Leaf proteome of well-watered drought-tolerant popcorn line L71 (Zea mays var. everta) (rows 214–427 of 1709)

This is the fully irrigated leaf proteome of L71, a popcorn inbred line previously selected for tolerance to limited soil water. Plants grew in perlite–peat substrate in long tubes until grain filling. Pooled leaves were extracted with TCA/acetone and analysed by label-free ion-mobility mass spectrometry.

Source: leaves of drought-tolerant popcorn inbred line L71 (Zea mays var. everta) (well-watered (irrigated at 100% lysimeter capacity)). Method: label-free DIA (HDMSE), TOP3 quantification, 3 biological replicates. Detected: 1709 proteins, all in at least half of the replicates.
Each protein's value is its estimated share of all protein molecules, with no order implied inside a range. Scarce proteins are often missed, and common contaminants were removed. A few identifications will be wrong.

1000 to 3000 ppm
A0A1X7YHE3 – H(+)-transporting two-sector ATPase
atp1-a2 – ATP synthase subunit alpha
ATPF – ATP synthase subunit b, chloroplastic
GSTF1 – Glutathione S-transferase 1
INVA – Beta-fructofuranosidase, cell wall isozyme
LOC100191248 – 20 kDa chaperonin chloroplastic
LOC100191764 – Alpha-galactosidase
LOC100273134 – 14-3-3-like protein
LOC100274074 – Pentatricopeptide (PPR) repeat protein-like
LOC100276340 – NAD(P)H-quinone oxidoreductase subunit S chloroplastic
LOC100278794 – PsbP domain-containing protein 6 chloroplastic
LOC100282134 – Malate dehydrogenase
LOC100283907 – Ribosomal protein
LOC100285064 – Carbonic anhydrase
LOC100285173 – 50S ribosomal protein L11
LOC100501984 – Histone H2A
LOC103629543 – Photosystem II1
LOC103634821 – HB transcription factor
LOC542230 – Catalase
LOC542578 – Phosphoglycerate mutase (2,3-diphosphoglycerate-independent)
RK14 – 50S ribosomal protein L14, chloroplastic
RLA0 – 60S acidic ribosomal protein P0
RS27A – Ubiquitin-40S ribosomal protein S27a
ZEAMMB73_Zm00001d003974 – Phosphoenolpyruvate carboxylase family protein
ZEAMMB73_Zm00001d004751 – Protein-tyrosine-phosphatase PTP1
ZEAMMB73_Zm00001d018632 – Pyridoxal 5'-phosphate synthase-like subunit PDX1.2
ZEAMMB73_Zm00001d023516 – Salt stress-induced protein
ZEAMMB73_Zm00001d037606 – Importin subunit alpha
ZEAMMB73_Zm00001d049099 – Protein disulfide-isomerase
ZEAMMB73_Zm00001d053904 – DNA binding protein

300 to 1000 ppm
14331 – 14-3-3-like protein GF14-6
A0A1D6EPA8 – Voltage-dependent anion channel protein1a
A0A1D6HC33 – Isocitrate dehydrogenase
A0A1D6L376 – Glucose-1-phosphate adenylyltransferase
ALF – Fructose-bisphosphate aldolase, cytoplasmic isozyme
ATPE – ATP synthase epsilon chain, chloroplastic
B6SQX6 – ATP synthase B chain
CAS – Calcium sensing receptor, chloroplastic
CH61 – Chaperonin CPN60-1, mitochondrial
CYSP2 – Cysteine proteinase 2
DHAR2 – Dehydroascorbate reductase
FDX5 – Ferredoxin
GLTB – Ferredoxin-dependent glutamate synthase, chloroplastic
IAAT – Alpha-amylase/trypsin inhibitor
LOC100191334 – Aspartate-semialdehyde dehydrogenase
LOC100191390 – Exoglucanase1
LOC100191592 – Chitinase
LOC100192102 – GDP-mannose 35-epimerase
LOC100192550 – 40S ribosomal protein S14
LOC100193051 – Adenylosuccinate synthetase, chloroplastic
LOC100193174 – 10 kDa chaperonin
LOC100193240 – 40S ribosomal protein S5-2
LOC100193260 – GTP-binding nuclear protein
LOC100193720 – 40S ribosomal protein S25
LOC100194327 – Histone H2A
LOC100194344 – 60S ribosomal protein L18
LOC100216750 – Histone H2A
LOC100272371 – Isocitrate dehydrogenase
LOC100272558 – Alpha/beta-Hydrolases superfamily protein
LOC100272648 – Putative translation elongation factor family protein
LOC100272844 – Glutathione peroxidase
LOC100272860 – Peptidylprolyl isomerase
LOC100272863 – Post-illumination chlorophyll fluorescence increase
LOC100272911 – Heat shock 70 kDa protein 5
LOC100273021 – Thioredoxin F2 chloroplastic
LOC100273026 – Plastoquinol--plastocyanin reductase
LOC100273118 – 40S ribosomal protein S3a
LOC100273121 – Carboxypeptidase
LOC100273146 – ABC transporter I family member 6 chloroplastic
LOC100273366 – 50S ribosomal protein L15 chloroplastic
LOC100273417 – V-type proton ATPase subunit E3
LOC100273624 – Tropinone reductase-like protein
LOC100273659 – Glutathione reductase
LOC100273952 – Xylem bark cysteine peptidase 3
LOC100274119 – Aspartate aminotransferase
LOC100274453 – Chlorophyll a-b binding protein, chloroplastic
LOC100275802 – Protein RETICULATA-RELATED 4 chloroplastic
LOC100275812 – Chitinase
LOC100276755 – Stress-response A/B barrel domain-containing protein UP3
LOC100277720 – NAD(P)H dehydrogenase subunit M
LOC100278234 – Glyceraldehyde-3-phosphate dehydrogenase A
LOC100278292 – Photosynthetic NDH subunit of subcomplex B 2 chloroplastic
LOC100279332 – Aminomethyltransferase
LOC100280481 – Lactoylglutathione lyase
LOC100280584 – 30S ribosomal protein S8, chloroplastic
LOC100280657 – 60S ribosomal protein L4-1
LOC100280715 – 40S ribosomal protein S28
LOC100281235 – Photosystem II 11 kD protein
LOC100281329 – 50S ribosomal protein L5, chloroplastic
LOC100281924 – ATP synthase subunit delta chloroplastic
LOC100282023 – Peptide-methionine (R)-S-oxide reductase
LOC100282222 – Polyubiquitin 2
LOC100282241 – Alpha/beta-Hydrolases superfamily protein
LOC100282281 – Alpha/beta-Hydrolases superfamily protein
LOC100282579 – NAD-dependent epimerase/dehydratase
LOC100282748 – Aldehyde dehydrogenase family 7 member B4
LOC100282772 – 40S ribosomal protein S3
LOC100282806 – Ribonucleoprotein
LOC100282885 – Elongation factor 1-beta
LOC100282964 – Carboxypeptidase
LOC100282980 – Plastid-specific 30S ribosomal protein 2
LOC100283066 – Sorbitol dehydrogenase
LOC100283135 – L-ascorbate peroxidase
LOC100283155 – CHL-Zea mays Chloroplastic lipocalin
LOC100283194 – Elongation factor Tu
LOC100283234 – Peroxisomal nicotinamide adenine dinucleotide carrier
LOC100283242 – 40S ribosomal protein S16
LOC100283595 – Putative oxidoreductase, aldo/keto reductase family protein
LOC100283693 – Legumin-like protein
LOC100283791 – Fiber protein Fb19
LOC100283821 – Hsp20/alpha crystallin family protein
LOC100283865 – Peroxidase
LOC100283919 – 4-hydroxy-4-methyl-2-oxoglutarate aldolase
LOC100283974 – 40S ribosomal protein S2
LOC100284001 – Chlorophyll a-b binding protein, chloroplastic
LOC100284082 – 60S ribosomal protein L12
LOC100284837 – Quinone oxidoreductase-like protein
LOC100284931 – Albino or pale green mutant1
LOC100285365 – NAD(P)H dehydrogenase (quinone)
LOC100285458 – Photosystem I reaction center subunit V, chloroplastic
LOC100285733 – Protein-methionine-S-oxide reductase
LOC100286087 – Isoamyl acetate-hydrolyzing esterase
LOC100286141 – Retrotransposon protein SINE subclass
LOC100286153 – 5-methyltetrahydropteroyltriglutamate--homocysteine S-methyltransferase
LOC100304277 – Aconitate hydratase
LOC100382826 – OSJNBa0063G07.3-like protein
LOC103629384 – Chaperonin 60 subunit beta 2 chloroplastic
LOC103630156 – Carboxypeptidase
LOC103633263 – Glucan endo-1,3-beta-D-glucosidase
LOC103636267 – NAD(P)H-quinone oxidoreductase subunit O chloroplastic
LOC103650892 – 60S ribosomal protein L5-1 homolog a
LOC103654777 – NAD(P)-binding Rossmann-fold superfamily protein
LOC541695 – 60S ribosomal protein L23a
LOC541714 – 5-methyltetrahydropteroyltriglutamate--homocysteine S-methyltransferase
LOC542163 – Putative inactive linolenate hydroperoxide lyase
LOC542205 – DANA2
LOC542583 – Glyceraldehyde-3-phosphate deHaseN1
LOC542617 – 40S ribosomal protein S27
LOC542725 – Glycine-rich RNA-binding protein 2
LOC542734 – Glutathione transferase5
LOC732791 – Pyruvate dehydrogenase E1 component subunit alpha
NDHI – NAD(P)H-quinone oxidoreductase subunit I, chloroplastic
PETD – Cytochrome b6-f complex subunit 4
pis7 – Protease inhibitor
PPDK2 – Pyruvate, phosphate dikinase 2
RR17 – 30S ribosomal protein S17, chloroplastic
RS4 – 40S ribosomal protein S4
SCRK1 – Fructokinase-1
SGAT – Serine--glyoxylate aminotransferase
SODM1 – Superoxide dismutase
TIL-1 – Temperature-induced lipocalin-1
UC11 – Unknown protein from spot 207 of 2D-PAGE of etiolated coleoptile
VATA – V-type proton ATPase catalytic subunit A
ZEAMMB73_Zm00001d001881 – Protein DJ-1 homolog D
ZEAMMB73_Zm00001d002065 – Insect resistance3
ZEAMMB73_Zm00001d003457 – PLAT domain-containing protein 3
ZEAMMB73_Zm00001d003552 – RmlC-like cupins superfamily protein
ZEAMMB73_Zm00001d003923 – Dihydrolipoyllysine-residue succinyltransferase
ZEAMMB73_Zm00001d005812 – Sterile alpha motif (SAM) domain-containing protein
ZEAMMB73_Zm00001d006107 – Pyruvate dehydrogenase E1 component subunit beta
ZEAMMB73_Zm00001d006398 – Photosynthetic NDH subunit of subcomplex B 3 chloroplastic
ZEAMMB73_Zm00001d007753 – Eukaryotic aspartyl protease family protein
ZEAMMB73_Zm00001d008244 – Isocitrate dehydrogenase
ZEAMMB73_Zm00001d008727 – Phospholipase D
ZEAMMB73_Zm00001d009488 – ATP synthase subunit beta
ZEAMMB73_Zm00001d009640 – Malate dehydrogenase
ZEAMMB73_Zm00001d012812 – Pentatricopeptide repeat-containing protein
ZEAMMB73_Zm00001d013428 – Phosphoglucomutase (alpha-D-glucose-1,6-bisphosphate-dependent)
ZEAMMB73_Zm00001d015426 – V-ATPase 69 kDa subunit
ZEAMMB73_Zm00001d015956 – NAD(P)-binding Rossmann-fold superfamily protein
ZEAMMB73_Zm00001d016166 – Phosphoenolpyruvate carboxylase
ZEAMMB73_Zm00001d017271 – Adenosine kinase
ZEAMMB73_Zm00001d017330 – ATP-dependent Clp protease proteolytic subunit
ZEAMMB73_Zm00001d017340 – Proteasome subunit alpha type-2-B
ZEAMMB73_Zm00001d018468 – S-(hydroxymethyl)glutathione dehydrogenase
ZEAMMB73_Zm00001d020201 – 60S ribosomal protein L35a-2
ZEAMMB73_Zm00001d021881 – Root border cell-specific protein
ZEAMMB73_Zm00001d022513 – Elongation factor 1-beta
ZEAMMB73_Zm00001d023340 – Elongation factor P
ZEAMMB73_Zm00001d023833 – Nucleoside diphosphate kinase
ZEAMMB73_Zm00001d023990 – Putative alcohol dehydrogenase superfamily protein
ZEAMMB73_Zm00001d024148 – Photosynthetic NDH subunit of subcomplex B 1 chloroplastic
ZEAMMB73_Zm00001d024835 – Putative thioredoxin superfamily protein
ZEAMMB73_Zm00001d026458 – Cysteine protease 1
ZEAMMB73_Zm00001d027896 – Proteasome subunit alpha type
ZEAMMB73_Zm00001d028426 – 40S ribosomal protein S20-1
ZEAMMB73_Zm00001d028474 – Beta-galactosidase
ZEAMMB73_Zm00001d028651 – Cysteine-rich repeat secretory protein 55
ZEAMMB73_Zm00001d031611 – Ribosomal protein L17c
ZEAMMB73_Zm00001d031696 – Peptidylprolyl isomerase
ZEAMMB73_Zm00001d031856 – Glutaredoxin-C5 chloroplastic
ZEAMMB73_Zm00001d034739 – Fumarylacetoacetate (FAA) hydrolase family
ZEAMMB73_Zm00001d034890 – Outer envelope pore protein 24A chloroplastic
ZEAMMB73_Zm00001d035618 – Histone H2A
ZEAMMB73_Zm00001d035722 – Actin-7
ZEAMMB73_Zm00001d036371 – ATP-dependent zinc metalloprotease FTSH 5 chloroplastic
ZEAMMB73_Zm00001d036630 – Filamentation temperature-sensitive H 2B
ZEAMMB73_Zm00001d037681 – Vegetative storage protein 2
ZEAMMB73_Zm00001d039131 – Glucose-1-phosphate adenylyltransferase
ZEAMMB73_Zm00001d040878 – 60S ribosomal protein L11-1
ZEAMMB73_Zm00001d041119 – Heat shock 70 kDa protein 6 chloroplastic
ZEAMMB73_Zm00001d041550 – Heat shock 70 kDa protein 3
ZEAMMB73_Zm00001d042727 – D-fructose-1,6-bisphosphate 1-phosphohydrolase
ZEAMMB73_Zm00001d043601 – Malic enzyme
ZEAMMB73_Zm00001d045448 – 40S ribosomal protein S20-1
ZEAMMB73_Zm00001d048091 – ATP synthase subunit gamma mitochondrial
ZEAMMB73_Zm00001d049694 – Ribosome-recycling factor, chloroplastic
ZEAMMB73_Zm00001d050032 – Glucose-1-phosphate adenylyltransferase
ZEAMMB73_Zm00001d052494 – Pyruvate kinase
ZEAMMB73_Zm00001d053453 – Phosphoenolpyruvate carboxylase
ZEAMMB73_Zm00001d053663 – Fumarylacetoacetase
ZEAMMB73_Zm00001d054043 – Binding protein homolog2
ZmGR1b – Cortical cell-delineating protein
ZmpDCT2 – Dicarboxylic acid transporter2